Aedes aegypti AAEL007392-PA (AaeL_AAEL007392)

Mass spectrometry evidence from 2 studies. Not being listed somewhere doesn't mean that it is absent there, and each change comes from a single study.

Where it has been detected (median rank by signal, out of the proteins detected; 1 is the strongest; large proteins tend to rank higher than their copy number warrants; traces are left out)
* Aag-2 cells (Aedes aegypti with Chikungunya virus)	no. 140 of 1300 (1 study)
* Aag-2 cells	no. 160 of 1400 (1 study)
* midgut	no. 1600 of 2900 (1 study)